Mus musculus Ccl8 – C-C motif chemokine 8

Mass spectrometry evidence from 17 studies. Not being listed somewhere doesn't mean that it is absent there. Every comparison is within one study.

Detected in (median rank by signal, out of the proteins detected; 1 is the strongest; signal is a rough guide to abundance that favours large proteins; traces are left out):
  blood plasma | #360 of 830 (9 studies, middle half 330 to 450)
  blood serum | #420 of 950 (2 studies, 230 to 600)
  urine | #680 of 1300 (2 studies, 220 to 1100)
  cerebrospinal fluid | #1400 of 2200 (1 study)
  synovial fluid | #1400 of 2000 (1 study)

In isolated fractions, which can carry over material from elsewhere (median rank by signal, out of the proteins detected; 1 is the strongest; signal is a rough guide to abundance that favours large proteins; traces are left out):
  blood plasma, VLDL | #47 of 170 (1 study)

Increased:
  12 days after Trypanosoma brucei brucei infection vs before infection, in control Black mice [blood plasma of C57BL/6 (Black) mice]: 9.6x (n=3)
  12 days after Trypanosoma brucei brucei infection vs before infection, in haptoglobin-knockout mice [blood plasma of haptoglobin-knockout mice]: 4.1x (n=3)
  Navitoclax vs vehicle in cerulein-induced acute pancreatitis [pancreas of mice]: quantified only in AP + Navitoclax (n=6)
  proximal tubule megalin deletion vs Cre-negative control, before cardiac arrest and CPR [24 h urine collections from adult LRP2(fl/fl);apoE-Cre mice]: 45x (n=2)

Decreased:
  Apoa5 knockout vs wild type [VLDL isolated by ultracentrifugation from pooled blood plasma of fasted C57BL/6 mice]: 2.6x (n=4)
  cold (5 °C) vs thermoneutral (30 °C), 3 weeks [subcutaneous white adipose tissue of male C57BL/6J mice]: 1.8x (n=5)